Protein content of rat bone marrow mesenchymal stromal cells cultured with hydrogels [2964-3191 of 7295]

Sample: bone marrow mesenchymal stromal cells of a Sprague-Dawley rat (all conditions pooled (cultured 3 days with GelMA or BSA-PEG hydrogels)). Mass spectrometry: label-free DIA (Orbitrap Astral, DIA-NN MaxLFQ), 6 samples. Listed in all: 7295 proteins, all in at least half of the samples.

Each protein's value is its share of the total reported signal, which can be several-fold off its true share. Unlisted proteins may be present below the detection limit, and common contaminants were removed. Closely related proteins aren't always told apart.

* Smarcb1 – SWI/SNF-related matrix-associated actin-dependent regulator of chromatin subfamily B member 1 [A0A8J8YH81] [35 ppm]
* Rmdn1 – Regulator of microtubule dynamics protein 1 [Q4G069] [35 ppm]
* Nisch – Nischarin [Q4G017] [35 ppm]
* Prrc2b – Proline-rich coiled-coil 2B [D3ZZ51] [35 ppm]
* Commd10 – COMM domain containing 10 [Q68FS9] [35 ppm]
* Afap1 – Actin filament-associated protein 1 [Q8VH46] [35 ppm]
* Ppp4c – Serine/threonine-protein phosphatase [G3V8M5] [35 ppm]
* Vps39 – VPS39 subunit of HOPS complex [E9PT04] [35 ppm]
* Bmpr2 – receptor protein serine/threonine kinase [A0A8I6AM39] [35 ppm]
* Pam16 – Presequence translocase associated motor 16 [D3ZZV1] [35 ppm]
* Msl1 – MSL complex subunit 1 [A0A8I5ZM69] [35 ppm]
* Tut7 – RNA uridylyltransferase [A0A8I6GE00] [35 ppm]
* Car9 – Carbonic anhydrase [F7FL00] [35 ppm]
* Sec23b – Protein transport protein SEC23 [D3ZCT7] [35 ppm]
* Map2k2 – Dual specificity mitogen-activated protein kinase kinase 2 [A0A8I5ZPN3] [35 ppm]
* Susd2 – Sushi domain containing 2 [A0A0G2K0Q8] [35 ppm]
* Sf3b4 – Splicing factor 3B subunit 4 [Q6AYL5] [35 ppm]
* Pnpla8 – Calcium-independent phospholipase A2-gamma [D3ZRC4] [35 ppm]
* Cul7 – Cullin-7 [D3ZEF4] [35 ppm]
* Anp32e – Acidic leucine-rich nuclear phosphoprotein 32 family member E [Q5XIE0] [34 ppm]
* Pym1 – PYM homolog 1, exon junction complex associated factor [A0A8I6GKW1] [34 ppm]
* Surf6 – Surfeit 6 [F7F149] [34 ppm]
* Cog8 – Conserved oligomeric Golgi complex subunit 8 [A6IYY7] [34 ppm]
* Tm9sf1 – Transmembrane 9 superfamily member 1 [Q66HF2] [34 ppm]
* Ctsc – Dipeptidyl peptidase 1 [P80067] [34 ppm]
* Gusb – Beta-glucuronidase [P06760] [34 ppm]
* Lims2 – LIM and senescent cell antigen-like-containing domain protein [A0A8I6GK29] [34 ppm]
* Fmr1 – Fragile X messenger ribonucleoprotein 1 [A0A0G2JZV8] [34 ppm]
* Llgl1 – LLGL scribble cell polarity complex component 1 [G3V6I1] [34 ppm]
* Aak1 – AP2 associated kinase 1 [A0A8I6A463] [34 ppm]
* Sntb1 – Syntrophin, beta 1 [D3ZWC6] [34 ppm]
* Aars2 – Alanine--tRNA ligase, mitochondrial [D3ZX08] [34 ppm]
* Vps28 – Vacuolar protein sorting-associated protein 28 homolog [A0A0H2UHM0] [34 ppm]
* Cul2 – Cullin 2 [A0A8I6G8I6] [34 ppm]
* Use1 – Vesicle transport protein USE1 [A0A8I6A1D9] [34 ppm]
* Pik3c2a – Phosphatidylinositol-4-phosphate 3-kinase, catalytic subunit type 2 alpha [D3ZTF6] [34 ppm]
* Nkrf – NFKB repressing factor [A0A0U1RRZ3] [34 ppm]
* Cyfip1 – Cytoplasmic FMR1-interacting protein [A0A0G2K472] [34 ppm]
* Lgalsl – Galectin [B4F7A3] [34 ppm]
* AC109542.1 – DNA-directed RNA polymerases I, II, and III subunit RPABC5 [M0RBH0] [34 ppm]
* Utp15 – U3 small nucleolar RNA-associated protein 15 homolog [A2RRU3] [34 ppm]
* Klc2 – Kinesin light chain [F7ET11] [34 ppm]
* Ddx27 – RNA helicase [B1H269] [34 ppm]
* Ppp2r5b – Serine/threonine-protein phosphatase 2A 56 kDa regulatory subunit beta isoform [Q80W83] [34 ppm]
* Metap1 – Methionine aminopeptidase [D3ZE72] [34 ppm]
* Utp14a – UTP14A small subunit processome component [A0A8I5ZJ69] [34 ppm]
* Ppie – Peptidyl-prolyl cis-trans isomerase E [A0A8I6ADY2] [34 ppm]
* Csnk1d – Casein kinase I isoform delta [Q06486] [34 ppm]
* Flrt2 – Leucine-rich repeat transmembrane protein FLRT2 [D3ZTV3] [34 ppm]
* Csf1 – Macrophage colony-stimulating factor 1 [Q8JZQ0] [34 ppm]
* Gale – UDP-glucose 4-epimerase [Q4QRB0] [34 ppm]
* Larp4 – La ribonucleoprotein 4 [A0A8I5ZLN6] [34 ppm]
* Ubr4 – Ubiquitin protein ligase E3 component n-recognin 4 [A0A0G2JU89] [34 ppm]
* Ank2 – Ankyrin 2 [A0A0G2K6R9] [34 ppm]
* Mrpl14 – Large ribosomal subunit protein uL14m [Q7M0E7] [34 ppm]
* Mrpl23 – Large ribosomal subunit protein uL23m [Q63750] [34 ppm]
* Trip10 – Cdc42-interacting protein 4 [P97531] [34 ppm]
* Bles03 – UPF0696 protein C11orf68 homolog [Q566Q8] [34 ppm]
* Ubap2 – Ubiquitin-associated protein 2 [A0A0U1RRQ3] [34 ppm]
* G6pc3 – Glucose-6-phosphatase 3 [Q6AZ83] [34 ppm]
* U2surp – U2 snRNP-associated SURP domain containing [D4A4B4] [34 ppm]
* Rnf13 – E3 ubiquitin-protein ligase RNF13 [Q66HG0] [34 ppm]
* Uprt – Uracil phosphoribosyltransferase homolog [A0A8I6G3Q5] [34 ppm]
* Spg21 – Maspardin [A0A8I6GKW0] [34 ppm]
* Nras – GTPase NRas [Q04970] [34 ppm]
* Ttc12 – Tetratricopeptide repeat domain 12 [A0A8I6GMH4] [34 ppm, found in 5 of 6]
* Impact – Protein IMPACT [Q5GFD9] [34 ppm]
* Wnk4 – Vacuolar protein-sorting-associated protein 25 [A0A0G2K231] [34 ppm]
* Gpr108 – Protein GPR108 [Q6P6V6] [33 ppm]
* Sel1l – SEL1L adaptor subunit of ERAD E3 ubiquitin ligase [A0A8I6GCJ9] [33 ppm]
* Nufip2 – Nuclear FMR1 interacting protein 2 [A0A8I5ZQZ1] [33 ppm]
* Bicd2 – BICD cargo adaptor 2 [Q496Z1] [33 ppm]
* Fam114a2 – Family with sequence similarity 114, member A2 [A0A8I6APK7] [33 ppm]
* Mrpl47 – Large ribosomal subunit protein uL29m [F7EW23] [33 ppm]
* Mthfd2 – methenyltetrahydrofolate cyclohydrolase [A0A8I6GID3] [33 ppm]
* Scamp3 – Secretory carrier-associated membrane protein [E9PTW1] [33 ppm]
* Dcxr – L-xylulose reductase [Q920P0] [33 ppm]
* Rasa3 – RAS p21 protein activator 3 [A0A0G2JW85] [33 ppm]
* Slirp – SRA stem-loop interacting RNA binding protein [D4A4W6] [33 ppm]
* Prkra – Protein activator of interferon induced protein kinase EIF2AK2 [G3V7J2] [33 ppm]
* Rabl3 – Rab-like protein 3 [A0A8I5ZPU0] [33 ppm]
* Raver1 – Ribonucleoprotein PTB-binding 1 [Q5XI28] [33 ppm]
* Cd151 – CD151 antigen [Q9QZA6] [33 ppm]
* Lemd3 – LEM domain containing 3 [A0A8I6GK62] [33 ppm]
* Gpm6b – Glycoprotein m6b [A0A0G2JZB8] [33 ppm]
* Gpd1l1 – Glycerol-3-phosphate dehydrogenase [D3ZAP9] [33 ppm]
* Sqstm1 – Sequestosome-1 [O08623] [33 ppm]
* Wdr5 – WD repeat-containing protein 5 [Q498M4] [33 ppm]
* Uqcr10 – Complex III subunit 9 [B2RYX1] [33 ppm]
* Acox3 – Acyl-coenzyme A oxidase [F1M9A7] [33 ppm]
* Jagn1 – Protein jagunal homolog 1 [Q4KM64] [33 ppm]
* B4galt1 – Beta-1,4-galactosyltransferase [G3V722] [33 ppm]
* Slc25a22 – Mitochondrial glutamate carrier 1 [A0A0G2K5L2] [33 ppm]
* Rnd3 – Rho-related GTP-binding protein RhoE [Q6SA80] [33 ppm]
* Gmds – GDP-mannose 4,6-dehydratase [Q3MHS7] [33 ppm]
* Mrto4 – Ribosome assembly factor mrt4 [A0A8I5ZWZ6] [33 ppm]
* Cnp – 2',3'-cyclic-nucleotide 3'-phosphodiesterase [P13233] [33 ppm]
* Ik – Protein Red [Q66HG8] [33 ppm]
* Rcl1 – RNA terminal phosphate cyclase-like 1 [G3V7Z1] [33 ppm]
* Rap2b – Ras-related protein Rap-2b [P61227] [33 ppm]
* Echdc2 – Enoyl CoA hydratase domain containing 2 [D3ZIL6] [33 ppm]
* Xrcc6 – X-ray repair cross complementing 6 [E9PT85] [33 ppm]
* F3 – Tissue factor [A0A8I5ZJL3] [33 ppm]
* Nup54 – Nuclear pore complex protein Nup54 [P70582] [33 ppm]
* Wdr18 – WD repeat-containing protein 18 [Q499N3] [33 ppm]
* Commd2 – COMM domain containing 2 [D3ZLN7] [33 ppm]
* Smc3 – Structural maintenance of chromosomes protein 3 [P97690] [33 ppm]
* Eml1 – Echinoderm microtubule-associated protein-like 1 [Q4V8C3] [33 ppm]
* Bola1 – BolA family member 1 [Q06C60] [33 ppm]
* Tulp3 – Tubby-like protein [F1M656] [33 ppm]
* Rbfox2 – RNA binding protein fox-1 homolog 2 [A1A5R1] [33 ppm]
* Dph2 – 2-(3-amino-3-carboxypropyl)histidine synthase subunit 2 [Q568Y2] [33 ppm, found in 5 of 6]
* Mrpl16 – Large ribosomal subunit protein uL16m [Q5M818] [33 ppm]
* Ccdc93 – Coiled-coil domain-containing protein 93 [Q5BJT7] [33 ppm]
* Gbf1 – Golgi brefeldin A resistant guanine nucleotide exchange factor 1 [F1M8X9] [33 ppm]
* Slc25a13 – Electrogenic aspartate/glutamate antiporter SLC25A13, mitochondrial [F1LZW6] [33 ppm]
* Wbp2 – WW domain binding protein 2 [G3V721] [33 ppm]
* Mfn1 – Mitofusin 1 [A0A0G2K5J3] [33 ppm]
* Galm – Galactose mutarotase [Q66HG4] [33 ppm]
* Srpx2 – Sushi repeat-containing protein SRPX2 [B5DF94] [33 ppm]
* Jph2 – Junctophilin-2 [Q2PS20] [33 ppm]
* Man1c1 – alpha-1,2-Mannosidase [A0A8I5ZVG8] [33 ppm]
* Cpsf4 – Cleavage and polyadenylation specificity factor subunit 4 [Q5FVR7] [33 ppm]
* Acbd5 – Acyl-CoA-binding domain-containing protein 5 [A0FKI7] [33 ppm]
* Extl3 – Exostosin-like glycosyltransferase 3 [Q9JMA8] [33 ppm]
* Sco1 – Synthesis of cytochrome C oxidase 1 [G3V985] [32 ppm]
* RT1-CE16 – RT1 class I, locus CE16 [A0A8J8YPS9] [32 ppm]
* Vamp2 – Vesicle-associated membrane protein 2 [P63045] [32 ppm]
* Gsk3a – Glycogen synthase kinase-3 alpha [P18265] [32 ppm]
* Eri3 – ERI1 exoribonuclease family member 3 [A0A1B0GWR1] [32 ppm]
* Ap3m2 – AP-3 complex subunit mu-2 [P53678] [32 ppm]
* Mcm5 – DNA replication licensing factor MCM5 [B2GUX3] [32 ppm]
* Phldb1 – Pleckstrin homology-like domain, family B, member 1 [A0A8I6AMV1] [32 ppm]
* Ap3m1 – AP-3 complex subunit mu-1 [P53676] [32 ppm]
* Thoc2l – THO complex subunit 2 [F1LZ00] [32 ppm]
* Commd6 – COMM domain-containing protein 6 [D4A8E7] [32 ppm]
* Trappc2l – Trafficking protein particle complex subunit 2-like protein [B2RYU6] [32 ppm]
* Mlycd – Malonyl-CoA decarboxylase, mitochondrial [Q920F5] [32 ppm]
* Ccn1 – CCN family member 1 [Q9ES72] [32 ppm]
* Cpne1 – Copine-1 [D4A1R8] [32 ppm]
* Ttll12 – Tubulin tyrosine ligase like 12 [D4A1Q9] [32 ppm]
* Bnip1 – Vesicle transport protein SEC20 [Q8VHI8] [32 ppm]
* Slc27a4 – long-chain-fatty-acid--CoA ligase [G3V7V3] [32 ppm]
* Dnajc5 – DnaJ homolog subfamily C member 5 [P60905] [32 ppm]
* Chordc1 – Cysteine and histidine-rich domain-containing protein 1 [D4A4T9] [32 ppm]
* Mark2 – non-specific serine/threonine protein kinase [A0A8I5Y7M0] [32 ppm]
* Mab21l2 – Mab-21 like 2 [D4ACZ1] [32 ppm]
* Psmd3 – Proteasome 26S subunit, non-ATPase 3 [A0A8I5ZNE7] [32 ppm]
* Mrpl38 – Large ribosomal subunit protein mL38 [Q5PQN9] [32 ppm]
* Eif2ak2 – Interferon-induced, double-stranded RNA-activated protein kinase [Q63184] [32 ppm]
* Pip4p1 – Type 1 phosphatidylinositol 4,5-bisphosphate 4-phosphatase [Q5PPM8] [32 ppm]
* Slk – STE20-like serine/threonine-protein kinase [O08815] [32 ppm]
* Snx30 – Sorting nexin-30 [A0A0G2JUF2] [32 ppm]
* Pacsin2 – Protein kinase C and casein kinase substrate in neurons 2 protein [Q9QY17] [32 ppm]
* Zfp326 – DBIRD complex subunit ZNF326 [A0A096MKE5] [32 ppm]
* Wdr26 – WD repeat-containing protein 26 [A0A8L2Q1C0] [32 ppm]
* Casp3 – Caspase-3 [P55213] [32 ppm]
* Strn4 – Striatin 4 [F1M6V8] [32 ppm]
* Nceh1 – Neutral cholesterol ester hydrolase 1 [B2GV54] [32 ppm]
* Mrpl28 – Large ribosomal subunit protein bL28m [D3ZJY1] [32 ppm]
* Mtx1 – Metaxin-1 [A0A0G2JU49] [32 ppm]
* Poglut2 – Protein O-glucosyltransferase 2 [B5DFA5] [32 ppm]
* Ptcd3 – Small ribosomal subunit protein mS39 [A0A8I6ANU2] [32 ppm]
* Steap3 – STEAP3 metalloreductase [A0A8I6AMK0] [32 ppm]
* Myg1 – MYG1 exonuclease [Q641W2] [32 ppm]
* RragB – Ras-related GTP-binding protein B [Q63487] [32 ppm]
* Cdk11b – Cyclin-dependent kinase 11B [P46892] [32 ppm]
* Tm7sf2 – Transmembrane 7 superfamily member 2 [A6HZC6] [32 ppm]
* Mcts1 – Malignant T-cell-amplified sequence [A0A8I6ADP8] [32 ppm]
* Set – Protein SET [Q63945] [32 ppm]
* Chpf2 – Hexosyltransferase [A0A8I6AI88] [32 ppm]
* Tmem30b – Cell cycle control protein [D3Z9E9] [31 ppm]
* Ada – Adenosine deaminase [Q920P6] [31 ppm]
* Ubtd2 – Ubiquitin domain containing 2 [A0A8I5ZW20] [31 ppm]
* Prpf40a – Pre-mRNA processing factor 40 homolog A [A0A8I5ZVI3] [31 ppm]
* Dap3 – Small ribosomal subunit protein mS29 [A0A8I6GLX9] [31 ppm]
* Guk1 – guanylate kinase [A0A8I6GLP0] [31 ppm]
* Gapvd1 – GTPase activating protein and VPS9 domains 1 [A0A8I5ZT12] [31 ppm]
* Rnf7 – Ring finger protein 7 [D3Z8P1] [31 ppm]
* Memo1 – Protein MEMO1 [Q4QQR9] [31 ppm]
* Ube2j1 – E2 ubiquitin-conjugating enzyme [A0A096MKH4] [31 ppm]
* Chid1 – Chitinase domain-containing protein 1 [A0JPQ9] [31 ppm]
* Pex14 – Peroxisomal membrane protein PEX14 [Q642G4] [31 ppm]
* Pir – Pirin [Q5M827] [31 ppm]
* Dcaf8 – DDB1- and CUL4-associated factor 8 [Q5U2M6] [31 ppm]
* Huwe1 – HECT, UBA and WWE domain containing E3 ubiquitin protein ligase 1 [A0A0G2JVW5] [31 ppm]
* Prrc2c – Proline-rich coiled-coil 2C [A0A8I6G6W8] [31 ppm]
* Thoc3 – THO complex 3 [A6KB01] [31 ppm]
* Plekho2 – Pleckstrin homology domain containing O2 [D3Z9K4] [31 ppm]
* Nup107 – Nuclear pore complex protein Nup107 [P52590] [31 ppm]
* Aldh16a1 – Aldehyde dehydrogenase family 16 member A1 [Q3T1L0] [31 ppm]
* Tmx2 – Thioredoxin-related transmembrane protein 2 [Q5XIK2] [31 ppm]
* Rab8a – Ras-related protein Rab-8A [P35280] [31 ppm]
* Smpdl3b – Acid sphingomyelinase-like phosphodiesterase [Q4V7D9] [31 ppm]
* Syne3 – Spectrin repeat containing, nuclear envelope family member 3 [A0A0G2K4T9] [31 ppm]
* Robo1 – Roundabout guidance receptor 1 [A0A8I5ZZ95] [31 ppm]
* Pcnp – PEST proteolytic signal-containing nuclear protein [A0A8I5ZNV8] [31 ppm]
* Tnni2 – Troponin I, fast skeletal muscle [P27768] [31 ppm, found in 3 of 6]
* C2cd2 – C2 calcium-dependent domain containing 2 [A0A0G2JU40] [31 ppm]
* Rad50 – RAD50 double strand break repair protein [G3V9X6] [31 ppm]
* Ston1 – Stonin-1 [F1MAC6] [31 ppm]
* Fah – Fumarylacetoacetase [P25093] [31 ppm]
* Bola3 – BolA family member 3 [D3ZT98] [31 ppm]
* Setd7 – Histone-lysine N-methyltransferase SETD7 [A0A8I6A0F7] [31 ppm]
* Serinc1 – RNA-directed DNA polymerase [M0R5C9] [31 ppm]
* Rufy1 – RUN and FYVE domain containing 1 [F1LR42] [31 ppm]
* Asl – Argininosuccinate lyase [P20673] [31 ppm]
* Tmem50a – Transmembrane protein 50A [A0A8J8XSG2] [31 ppm]
* Hebp1 – Heme-binding protein 1 [B4F7C7] [31 ppm]
* Nck1 – Cytoplasmic protein [B2RZ33] [31 ppm]
* Smpd1 – Sphingomyelin phosphodiesterase [F7ETC0] [31 ppm]
* Pxdc1 – PX domain-containing protein 1 [Q4KLK8] [31 ppm]
* Asrgl1 – Isoaspartyl peptidase/L-asparaginase [Q8VI04] [31 ppm]
* Ddrgk1 – DDRGK domain-containing protein 1 [D3ZAS9] [31 ppm]
* Tbrg4 – FAST kinase domain-containing protein 4 [Q5M9G9] [31 ppm]
* Atp7a – Copper-transporting ATPase 1 [P70705] [31 ppm]
* Adam12 – ADAM metallopeptidase domain 12 [A0A8I6AGQ6] [31 ppm]
* Abcg3 – ATP-binding cassette, subfamily G (WHITE), member 3 [A0A8I6A0D0] [31 ppm]
* Rwdd1 – RWD domain-containing protein 1 [Q99ND9] [30 ppm]
* Top3b – DNA topoisomerase [D4A9Z2] [30 ppm]
* Slc15a4 – Solute carrier family 15 member 4 [O09014] [30 ppm]
* Slc39a10 – Solute carrier family 39 member 10 [A0A1W2Q626] [30 ppm]
* Htatsf1 – HIV-1 Tat specific factor 1 [D4A997] [30 ppm]
* Ptgs1 – Prostaglandin G/H synthase 1 [Q63921] [30 ppm]
* Epha4 – receptor protein-tyrosine kinase [D3ZZK3] [30 ppm]
* Lum – Lumican [P51886] [30 ppm]
* Vmp1 – Vacuole membrane protein 1 [Q91ZQ0] [30 ppm]
* Snapin – SNARE-associated protein Snapin [P60192] [30 ppm]